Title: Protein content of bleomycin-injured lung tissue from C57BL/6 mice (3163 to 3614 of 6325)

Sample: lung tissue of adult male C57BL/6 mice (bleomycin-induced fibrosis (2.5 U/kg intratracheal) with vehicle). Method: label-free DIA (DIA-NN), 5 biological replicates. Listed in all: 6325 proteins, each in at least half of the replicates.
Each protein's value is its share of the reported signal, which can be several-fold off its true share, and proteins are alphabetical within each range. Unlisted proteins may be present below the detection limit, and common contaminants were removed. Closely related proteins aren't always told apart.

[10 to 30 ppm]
Aacs
Abca7
Abcf3
Abhd4
Abi3bp
Abr
Acap2
Acot11
Adar
Aebp1
Agfg2
Aif1
Akap1
Akap8
Akr1b10
Akt1s1
Aktip
Alox15
Amph
Anapc1
Anks1a
Anpep
Ap1g2
Apcs
Apip
Apom
Arfgap2
Arfgap3
Arhgap12
Arhgap29
Arhgef17
Armc8
Atp5mj
Atp7a
Atp9b
Atxn2
Baiap2l1
Becn1
Bid
Bles03
Bmp2k
Bnip2
Bop1
Borcs6
Brcc3
Brd4
C8a
C8b
C9
Capn8
Casq2
Cc2d1b
Ccar1
Ccdc47
Ccn2
Ccny
Cd151
Cdc16
Cdkn2aipnl
Cep170
Cep170b
Ces1e
Cfap20
Chl1
Chrne
Ciao1
Clasp2
Clns1a
Clptm1l
Cluh
Clybl
Cnot2
Cnrip1
Coasy
Cog4
Col11a1
Col3a1
Comtd1
Cpsf2
Cracdl
Creg1
Crnkl1
Csnk2b
Cstdc4
Cul2
Cux1
Cyp4f3
Cyp51a1
Cyth1
Dapk2
Dcakd
Ddx23
Dennd10
Dennd4a
Dgkz
Dhrs4
Diaph2
Dnajb2
Dnajb6
Dnajc10
Dnajc11
Dock2
Dock8
Dok1
Dpf2
Dst
Dstyk
Dtd1
Dus3l
Efnb2
Eif2ak2
Eif2b1
Elovl1
Emb
Emc8
Emilin1
Eml3
Eogt
Epg5
Epha2
Epn1
Eppk1
Erc1
Ergic2
Exoc2
Exoc6b
Exosc6
Fads2
Fam136a
Fam234a
Fbxo22
Fbxo6
Fcer1g
Fdxr
Fen1
Fhl3
Fkbp7
Flrt3
Fmr1
Fndc3b
Fundc2
Fxr2
Gab1
Gabpa
Gale
Galnt1
Gap43
Gbf1
Gbp1/Gbp2
Gfer
Ggct
Ghdc
Gipc1
Glb1
Gmds
Gng10
Gngt2
Golm1
Gopc
Gosr2
Gp1ba
Grb10
Grk2
Grk3/Grk2
Gtf2f2
Gtf3c1
Gypc
Hck
Hdac2
Hdhd3
Hebp1
Hectd3
Hgfac
Hmbs
Homer3
Hspa12a
Hycc1
Ids
Ifi204
Ifi205a
Ift22
Ift80
Igf2bp2
Igfbp2
Il6st
Iqgap2
Itga2b
Iws1
Jcad
Kbtbd11
Kcmf1
Kctd10
Kif13a
Kifbp
Klc2
Klc4
Kpna1
Lamtor2
Lcmt1
Lcn2
Lims2
Lipe
Llgl1
Lnpk
Lsm14a
Lsm6
Ltbp4
Lztr1
Man1a1
Manba
Map2k6
Map4k4
Mat1a
Mavs
Mcm6
Mcts2/Mcts1
MGI:1916801
Mgl2
Mink1
Mix23
Mlst8
Mmp2
Mmrn2
Mpeg1
Mrfap1
Mroh1
Mrpl10
Mrpl55
Mrps14
Mtmr2
Mtmr3
Mtmr9
Mtr
Myo1e
Naa11/Naa10
Naa20
Naa50
Nadk
Naglu
Nat2
Nck1
Ncor2
Ndufa11
Ndufa6
Ndufaf7
Ndufc2
Nelfb
Nemf
Nif3l1
Nipsnap1
Nlrx1
Nop56
Npl
Nppa
Nradd
Nubpl
Nucks1
Nudt9
Nup35
Ocrl
Ogt
Os9
Otud4
Oxsm
Pabpc4
Pafah1b3
Pag1
Palmd
Pard6b
Pcbd1
Pcm1
Pdcl3
Pdgfra
Pdk2
Pdlim4
Pds5a
Pfkfb4
Pgm2l1
Pgs1
Phf5a
Pi4k2a
Pi4kb
Pigk
Pik3r4
Pip4k2a
Pkp2
Plcb4
Plekha2
Plin2
Plin4
Pnn
Pofut1
Polr2a
Polr2h
Ppig
Ppil3
Ppm1h
Ppp2r2d
Ppp4r2
Prkcb
Prodh
Prorsd1
Proz
Pter
Ptp4a2
Ptpn1
Ptprf
Ptprj
Ptprm
Pum1
Pus7
Pycr2
Pycr3
Rab23
Rab4a/Rab4b
Rab6b
Rabep2
Rad21
Rae1
Raver1
Rbbp5
Rbfox2
Rbm6
Rdh11
Reg3g
Reps1
Rftn1
Rhof
Ripor1
Rpl37a
Rpp30
Rptor
Rrp12
Rtkn
Rufy1
Rwdd1
Samd9l
Sar1a
Sart3
Scaf11
Scpep1
Sdf4
Sec24a
Selenoh
Selp
Septin5
Serpina6
Setd7
Sgcd
Sh2b1
Sh3bp1
Sh3glb2
Sh3tc1
Shmt2
Shoc2
Sirt5
Skic3
Slc12a9
Slc1a5
Slc27a4
Slc30a1
Slc4a7
Slc7a5
Smn1
Smu1
Snw1
Snx25
Spag7
Spart
Specc1l
Spock2
Sra1
Srgap2
Srpra
Ssu72
Stat6
Stk4
Stom
Strbp/Ilf3
Supt5h
Surf4
Syap1
Synj1
Synj2bp
Tapt1
Tbc1d10a
Tbc1d22a
Tcof1
Tfrc
Thumpd1
Ticrr
Timm13
Tkfc
Tmcc1/Tmcc2
Tmco1
Tmem165
Tmem176b
Tmem9b
Tmod2
Tnfaip8
Tnip2
Tollip
Tpk1
Trappc11
Trim3
Trip4
Tspan15
Txn2
Uba7
Ube2g2
Ube4b
Ubqln2
Ubxn4
Ufl1
Ufsp2
Unc119b
Usp11
Usp24
Usp25
Vamp7
Vmp1
Vps11
Vps18
Vps33a
Vps35l
Vps37b
Vps39
Vps41
Vps4a
Vps52
Vti1a
Vwa8
Washc4
Wdfy3
Wdr11
Wdr37
Wdr6
Wdr7
Wdr81
Wipi1
Xpc
Xpo4
Xpo5
Xpo7
Xrcc1
Ythdf3
Zbp1
Zc3h18
Zfyve16
Znf622
Zyg11b
Zzef1